**Monocytic myeloid-derived suppressor cells versus tumor-associated macrophage-like cells from mouse bone marrow (rows 1–210 of 420)**

Mouse bone marrow cells were differentiated ex vivo for six days in medium conditioned by B16F0 melanoma cells secreting either GM-CSF or M-CSF. The GM-CSF cultures gave myeloid-derived suppressor cells (MDSCs), from which the monocytic subset was purified. The M-CSF cultures gave macrophages that model tumor-associated macrophages (TAMs). Both cell types suppress antitumor immunity, but they come from different differentiation paths.

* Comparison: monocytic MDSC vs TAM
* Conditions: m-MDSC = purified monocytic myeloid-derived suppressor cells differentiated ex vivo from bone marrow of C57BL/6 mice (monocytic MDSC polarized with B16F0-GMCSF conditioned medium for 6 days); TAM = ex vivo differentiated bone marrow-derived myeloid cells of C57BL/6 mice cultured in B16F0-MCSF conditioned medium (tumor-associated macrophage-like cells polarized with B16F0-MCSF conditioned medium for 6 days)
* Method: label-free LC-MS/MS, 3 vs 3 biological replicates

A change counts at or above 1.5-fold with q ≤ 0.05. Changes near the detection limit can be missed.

Of 1868 proteins compared, 225 were higher and 195 lower in “m-MDSC” than in “TAM”.

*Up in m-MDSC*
gene	protein_name	factor
S100a9	Protein S100-A9	100x
Ppp4r1	Serine/threonine-protein phosphatase 4 regulatory subunit 1	86x
S100a8	Protein S100-A8	38x
Il1rn	Interleukin-1 receptor antagonist protein	29x
Stfa2	Stefin-2	28x
Polr2e	DNA-directed RNA polymerases I, II, and III subunit RPABC1	27x
Ngp	Neutrophilic granule protein	26x
Dst	Dystonin	25x
Upp1	Uridine phosphorylase 1	24x
Ifitm1	Interferon-induced transmembrane protein 1	22x
Camp	Cathelicidin antimicrobial peptide	22x
Adgrg3	Adhesion G protein-coupled receptor G3	21x
Eps15l1	Epidermal growth factor receptor substrate 15-like 1	20x
Prtn3	Myeloblastin	19x
Mmp9	Matrix metalloproteinase-9	19x
Ada	Adenosine deaminase	17x
C3	Complement C3	16x
Lcn2	Neutrophil gelatinase-associated lipocalin	15x
Dok3	Docking protein 3	14x
Nup85	Nuclear pore complex protein Nup85	14x
Psmd12	26S proteasome non-ATPase regulatory subunit 12	13x
Alg5	Dolichyl-phosphate beta-glucosyltransferase	13x
Pxn	Paxillin	13x
Slc2a3	Solute carrier family 2, facilitated glucose transporter member 3	12x
Olfm4	Olfactomedin-4	12x
Elane	Neutrophil elastase	12x
Arhgef6	Rho guanine nucleotide exchange factor 6	11x
Fam107b	Protein FAM107B	11x
Chordc1	Cysteine and histidine-rich domain-containing protein 1	11x
Ilkap	Integrin-linked kinase-associated serine/threonine phosphatase 2C	11x
S100a11	Protein S100-A11	10x
Pygl	Glycogen phosphorylase, liver form	10x
Mical1	[F-actin]-monooxygenase MICAL1	10x
Cd177	CD177 antigen	10x
Thbs1	Thrombospondin-1	10x
Mgst1	Microsomal glutathione S-transferase 1	9.7x
Serpinb1a	Leukocyte elastase inhibitor A	9.7x
Sun2	SUN domain-containing protein 2	9.6x
Fpr2	Formyl peptide receptor 2	9.6x
Cnn2	Calponin-2	9.4x
Thy1	Thy-1 membrane glycoprotein	9.2x
Ctsg	Cathepsin G	9.1x
Lta4h	Leukotriene A-4 hydrolase	9x
Gsdme	Gasdermin-E	9x
Dstn	Destrin	8.8x
Arhgdib	Rho GDP-dissociation inhibitor 2	8.6x
Ncf1	Neutrophil cytosol factor 1	8.5x
Hmgb2	High mobility group protein B2	8.3x
Trim25	E3 ubiquitin/ISG15 ligase TRIM25	8.1x
Msra	Mitochondrial peptide methionine sulfoxide reductase	8x
Pfdn2	Prefoldin subunit 2	8x
Rpia	Ribose-5-phosphate isomerase	7.9x
Mpo	Myeloperoxidase	7.8x
Epx	Eosinophil peroxidase	7.8x
Mcemp1	Mast cell-expressed membrane protein 1	7.4x
Serpinb2	Plasminogen activator inhibitor 2, macrophage	7.3x
Alox5	Polyunsaturated fatty acid 5-lipoxygenase	7.2x
Ptgr3	Prostaglandin reductase-3	7.1x
Tbcd	Tubulin-specific chaperone D	6.9x
Crlf3	Cytokine receptor-like factor 3	6.8x
Tmsb4x	Thymosin beta-4	6.7x
Il1r2	Interleukin-1 receptor type 2	6.4x
Arg1	Arginase-1	6.3x
Lbr	Delta(14)-sterol reductase LBR	6.2x
Adpgk	ADP-dependent glucokinase	6.1x
Mmp8	Neutrophil collagenase	6.1x
S100a6	Protein S100-A6	6.1x
Zyx	Zyxin	6x
Sdccag8	Serologically defined colon cancer antigen 8 homolog	5.8x
Gsr	Glutathione reductase, mitochondrial	5.8x
Il36g	Interleukin-36 gamma	5.7x
Ncf4	Neutrophil cytosol factor 4	5.7x
Nfkb2	Nuclear factor NF-kappa-B p100 subunit	5.5x
Parp4	Protein mono-ADP-ribosyltransferase PARP4	5.4x
Gys1	Glycogen [starch] synthase, muscle	5.3x
Pde2a	cGMP-dependent 3',5'-cyclic phosphodiesterase	5.3x
Sort1	Sortilin	5.3x
Pglyrp1	Peptidoglycan recognition protein 1	5.1x
Rac2	Ras-related C3 botulinum toxin substrate 2	5x
Glipr2	Golgi-associated plant pathogenesis-related protein 1	5x
Anp32a	Acidic leucine-rich nuclear phosphoprotein 32 family member A	4.9x
Rab27a	Ras-related protein Rab-27A	4.9x
Tgm2	Protein-glutamine gamma-glutamyltransferase 2	4.9x
Plekha2	Pleckstrin homology domain-containing family A member 2	4.8x
Ncf2	Neutrophil cytosol factor 2	4.8x
Pgrmc2	Membrane-associated progesterone receptor component 2	4.6x
Cyba	Cytochrome b-245 light chain	4.5x
Vcl	Vinculin	4.5x
Actn1	Alpha-actinin-1	4.4x
Vasp	Vasodilator-stimulated phosphoprotein	4.4x
Gsto1	Glutathione S-transferase omega-1	4.3x
Cotl1	Coactosin-like protein	4.3x
Cybb	NADPH oxidase 2	4.3x
Gpx1	Glutathione peroxidase 1	4.2x
Pnkp	Bifunctional polynucleotide phosphatase/kinase	4.2x
Capn1	Calpain-1 catalytic subunit	4.2x
Tuba4a	Tubulin alpha-4A chain	4.2x
Pla2g7	Platelet-activating factor acetylhydrolase	4.2x
Casp3	Caspase-3	4.1x
Impa2	Inositol monophosphatase 2	4.1x
Prdx5	Peroxiredoxin-5, mitochondrial	4.1x

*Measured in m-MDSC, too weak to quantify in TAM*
gene	protein	replicates_detected
Mapkapk3	MAP kinase-activated protein kinase 3	3/3

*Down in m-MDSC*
symbol	protein	factor
C1qb	Complement C1q subcomponent subunit B	72x
Akr1b8	Aldose reductase-related protein 2	34x
Rnf13	E3 ubiquitin-protein ligase RNF13	32x
H2-K1	H-2 class I histocompatibility antigen, K-B alpha chain	28x
Cd2ap	CD2-associated protein	28x
Mrpl39	Large ribosomal subunit protein mL39	26x
Msh2	DNA mismatch repair protein Msh2	21x
Pld3	5'-3' exonuclease PLD3	20x
Cubn	Cubilin	20x
Ndufa5	NADH dehydrogenase [ubiquinone] 1 alpha subcomplex subunit 5	19x
Myef2	Myelin expression factor 2	18x
Isoc2a	Isochorismatase domain-containing protein 2A	18x
Uchl1	Ubiquitin carboxyl-terminal hydrolase isozyme L1	17x
Grwd1	Glutamate-rich WD repeat-containing protein 1	17x
Galc	Galactocerebrosidase	15x
Fech	Ferrochelatase, mitochondrial	15x
Rbm46	Probable RNA-binding protein 46	15x
Gpnmb	Transmembrane glycoprotein NMB	14x
Plxnb2	Plexin-B2	14x
Alcam	CD166 antigen	13x
Btn1a1	Butyrophilin subfamily 1 member A1	12x
Vps45	Vacuolar protein sorting-associated protein 45	12x
Fam136a	Protein FAM136A	12x
Nagpa	N-acetylglucosamine-1-phosphodiester alpha-N-acetylglucosaminidase	12x
Aldh16a1	Aldehyde dehydrogenase family 16 member A1	12x
Bphl	Serine hydrolase BPHL	11x
Cd180	CD180 antigen	10x
Abhd12	Lysophosphatidylserine lipase ABHD12	10x
Arl8b	ADP-ribosylation factor-like protein 8B	10x
Rcn2	Reticulocalbin-2	10x
Cryl1	Lambda-crystallin homolog	10x
Mtrex	Exosome RNA helicase MTR4	9.2x
Mtarc2	Mitochondrial amidoxime reducing component 2	9.1x
Lgals3bp	Galectin-3-binding protein	9x
Ergic1	Endoplasmic reticulum-Golgi intermediate compartment protein 1	8.9x
Ckb	Creatine kinase B-type	8.6x
Pon3	Serum paraoxonase/lactonase 3	8.3x
Cnpy2	Protein canopy homolog 2	8.1x
Plod1	Procollagen-lysine,2-oxoglutarate 5-dioxygenase 1	8x
Gatd3	Glutamine amidotransferase-like class 1 domain-containing protein 3, mitochondrial	7.7x
Ctsb	Cathepsin B	7.7x
Lpl	Lipoprotein lipase	7.7x
Ctss	Cathepsin S	7.6x
Stab1	Stabilin-1	7.4x
Cdk6	Cyclin-dependent kinase 6	7.4x
Arpc5l	Actin-related protein 2/3 complex subunit 5-like protein	7.2x
S100a10	Protein S100-A10	7.1x
Dusp3	Dual specificity protein phosphatase 3	7.1x
Htra2	Serine protease HTRA2, mitochondrial	7x
Iars2	Isoleucine--tRNA ligase, mitochondrial	7x
Prdx4	Peroxiredoxin-4	6.8x
Tubb2a	Tubulin beta-2A chain	6.8x
Sart1	U4/U6.U5 tri-snRNP-associated protein 1	6.7x
Prdx3	Thioredoxin-dependent peroxide reductase, mitochondrial	6.6x
Cd36	Platelet glycoprotein 4	6.6x
Acsl4	Long-chain-fatty-acid--CoA ligase 4	6.3x
Acsf2	Medium-chain acyl-CoA ligase ACSF2, mitochondrial	6.2x
Cat	Catalase	6.2x
Myo1c	Unconventional myosin-Ic	6.2x
Smchd1	Structural maintenance of chromosomes flexible hinge domain-containing protein 1	6.2x
Vti1b	Vesicle transport through interaction with t-SNAREs homolog 1B	6.2x
Ddx21	Nucleolar RNA helicase 2	6x
Anpep	Aminopeptidase N	5.7x
Slc37a2	Glucose-6-phosphate exchanger SLC37A2	5.6x
Ctsa	Lysosomal protective protein	5.5x
Myof	Myoferlin	5.5x
Plbd2	Putative phospholipase B-like 2	5.4x
Oas1a	2'-5'-oligoadenylate synthase 1A	5.4x
Rtn4	Reticulon-4	5.4x
Txndc5	Thioredoxin domain-containing protein 5	5.4x
Prdx1	Peroxiredoxin-1	5.2x
Epb41l2	Band 4.1-like protein 2	5.2x
Ndufa8	NADH dehydrogenase [ubiquinone] 1 alpha subcomplex subunit 8	5.1x
Vps26a	Vacuolar protein sorting-associated protein 26A	5.1x
Glb1	Beta-galactosidase	5x
Hpse	Heparanase	5x
Smpdl3a	Cyclic GMP-AMP phosphodiesterase SMPDL3A	5x
Ndufb10	NADH dehydrogenase [ubiquinone] 1 beta subcomplex subunit 10	4.9x
Lipa	Lysosomal acid lipase/cholesteryl ester hydrolase	4.9x
Eea1	Early endosome antigen 1	4.9x
Ech1	Delta(3,5)-Delta(2,4)-dienoyl-CoA isomerase, mitochondrial	4.8x
Scpep1	Retinoid-inducible serine carboxypeptidase	4.7x
Arsa	Arylsulfatase A	4.7x
Prrc2c	Protein PRRC2C	4.7x
Atp1b3	Sodium/potassium-transporting ATPase subunit beta-3	4.6x
Gns	N-acetylglucosamine-6-sulfatase	4.6x
Nceh1	Neutral cholesterol ester hydrolase 1	4.5x
Eml6	Echinoderm microtubule-associated protein-like 6	4.4x
Colgalt1	Procollagen galactosyltransferase 1	4.3x
Gusb	Beta-glucuronidase	4.3x
Abcc1	Multidrug resistance-associated protein 1	4.2x
Stx12	Syntaxin-12	4.2x
Metap1	Methionine aminopeptidase 1	4.1x
Pitrm1	Presequence protease, mitochondrial	4.1x
Lmna	Prelamin-A/C	4x
Atad3a	ATPase family AAA domain-containing protein 3A	4x
Acadm	Medium-chain specific acyl-CoA dehydrogenase, mitochondrial	4x
Ctsd	Cathepsin D	3.9x
Nup210	Nuclear pore membrane glycoprotein 210	3.9x
Septin2	Septin-2	3.9x

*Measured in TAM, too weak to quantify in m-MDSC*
gene	name	replicates_detected
Erc1	ELKS/Rab6-interacting/CAST family member 1	3/3
Shoc2	Leucine-rich repeat protein SHOC-2	3/3
Pea15	Astrocytic phosphoprotein PEA-15	3/3
Emc1	ER membrane protein complex subunit 1	3/3
Sirt2	NAD-dependent protein deacetylase sirtuin-2	3/3
U2surp	U2 snRNP-associated SURP motif-containing protein	3/3
Sh3pxd2b	SH3 and PX domain-containing protein 2B	3/3
Pafah1b3	Platelet-activating factor acetylhydrolase IB subunit alpha1	3/3

The monocytic MDSCs show more of the S100-A8/A9 alarmins, neutrophil-type granule and antimicrobial proteins (Ngp, cathelicidin, lipocalin-2, elastase, myeloblastin, MMP-9), the IL-1 receptor antagonist and complement C3. The macrophage-like cells show more complement C1q B, Gpnmb and lysosomal enzymes such as galactocerebrosidase and PLD3. The two cultures were driven by different growth factors, so the differences reflect both lineage and culture conditions, and the granule proteins may partly come from granulocytic cells in the sorted population.